# Trap1 (Heat shock protein 75 kDa, mitochondrial), Drosophila melanogaster [A1Z6L9]

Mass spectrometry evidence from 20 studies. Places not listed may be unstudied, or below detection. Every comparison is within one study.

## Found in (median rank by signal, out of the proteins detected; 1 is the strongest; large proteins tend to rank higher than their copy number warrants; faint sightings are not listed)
testis: rank 120 of 5700 (1 study)
prepupa: rank 340 of 6900 (1 study)
flight muscle: rank 270 of 2200 (1 study)
S2R+ cells: rank 400 of 4200 (1 study)
whole body: rank 380 of 3100 (3 studies, 270 to 990)
midgut: rank 300 of 1400 (3 studies, 230 to 1500)
larva: rank 580 of 5100 (2 studies, 230 to 930)
S2 cells: rank 390 of 1400 (1 study)
S2 cells (Drosophila melanogaster with Cricket paralysis virus): rank 420 of 1400 (1 study)
trachea: rank 450 of 700 (1 study)
head: rank 1200 of 5300 (3 studies, 1100 to 1700)
embryo: rank 690 of 1600 (1 study)
male accessory gland: rank 1000 of 1500 (1 study)

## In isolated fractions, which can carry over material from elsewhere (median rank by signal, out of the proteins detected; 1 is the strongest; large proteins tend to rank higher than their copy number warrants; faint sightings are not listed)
L2-4 cells, membranes: rank 260 of 3900 (1 study)
L2-4 cells, soluble nuclear extract: rank 430 of 3800 (1 study)
S2 cells, lipid droplets: rank 560 of 4100 (1 study)
L2-4 cells, chromatin: rank 620 of 3400 (1 study)
L2-4 cells, final pellet: rank 620 of 3300 (1 study)
Kc167 cells, nucleus: rank 740 of 3600 (1 study)
L2-4 cells, cytoplasm: rank 990 of 3300 (1 study)

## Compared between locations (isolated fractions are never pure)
jump muscle vs flight muscle — Drosophila melanogaster — 4.6× lower (n=2)